## LOC101249777 (Ribulose bisphosphate carboxylase/oxygenase activase, chloroplastic), Solanum lycopersicum [A0A3Q7IN43]

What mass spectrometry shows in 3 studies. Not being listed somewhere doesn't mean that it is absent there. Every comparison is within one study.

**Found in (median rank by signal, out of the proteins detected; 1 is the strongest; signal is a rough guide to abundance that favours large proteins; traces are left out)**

- leaf: no. 7 of 2100 (1 study)
- stamen: no. 290 of 2100 (1 study)

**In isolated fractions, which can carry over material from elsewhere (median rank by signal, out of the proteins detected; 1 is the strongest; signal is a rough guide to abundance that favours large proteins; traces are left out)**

- phloem exudate: no. 84 of 1900 (1 study)